# Bacillus subtilis galT, Galactose-1-phosphate uridylyltransferase

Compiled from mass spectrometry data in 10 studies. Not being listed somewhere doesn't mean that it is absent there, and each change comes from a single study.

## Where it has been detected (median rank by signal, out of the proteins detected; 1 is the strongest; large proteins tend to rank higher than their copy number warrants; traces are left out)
- pellicle biofilm; no. 790 of 2500 (1 study)
- spores and germinating cells; no. 800 of 1500 (1 study)
- cultured cells; no. 1000 of 1700 (6 studies, 350 to 1200)
- spores; no. 1100 of 1800 (1 study)

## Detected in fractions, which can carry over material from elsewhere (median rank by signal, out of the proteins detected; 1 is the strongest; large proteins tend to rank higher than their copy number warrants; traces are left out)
- cultured cells, soluble fraction; no. 480 of 1700 (1 study)

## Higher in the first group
- 3% ethanol (60 min) vs untreated, in Bacillus subtilis PY79 wild-type cells: 5.5× (n=3)
- 3% ethanol (60 min) vs untreated, in stressosome deletion strain, in Bacillus subtilis PY79 cells with clean deletion of rsbRA-rsbS and all other stressosome components: 2.9× (n=3)
- 3% ethanol (60 min) vs untreated, in rsbRA/rsbS stop-codon strain, in Bacillus subtilis PY79 cells with stop codons in rsbRA and rsbS and deletion of other stressosome components: 4.3× (n=3)
- 30 min at 54 °C vs before heat shock, wild type, in Bacillus subtilis cultures grown in LB medium at 37 °C: 2.5× (n=3)
- 60 min at 54 °C vs before heat shock, wild type, in Bacillus subtilis cultures grown in LB medium at 37 °C: 3.1× (n=3)
- 30 min at 54 °C vs before heat shock, ymcA deletion, in Bacillus subtilis cultures grown in LB medium at 37 °C: 2.8× (n=3)
- 60 min at 54 °C vs before heat shock, ymcA deletion, in Bacillus subtilis cultures grown in LB medium at 37 °C: 2.9× (n=3)
- transition phase vs late exponential phase, wild type, in Bacillus subtilis 168 cells grown in LB: 2.1× (n=4)
- transition phase vs late exponential phase, ymcA deletion, in Bacillus subtilis 168 cells grown in LB: 2.3× (n=4)
- transition phase vs late exponential phase, (p)ppGpp0 mutant, in Bacillus subtilis 168 cells grown in LB: 4× (n=4)
- transition phase vs late exponential phase, (p)ppGpp0 ymcA double mutant, in Bacillus subtilis 168 cells grown in LB: 5.3× (n=4)

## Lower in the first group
- ymcA deletion vs (p)ppGpp0 parent, late exponential phase, in Bacillus subtilis 168 cells grown in LB: 2.1× (n=4)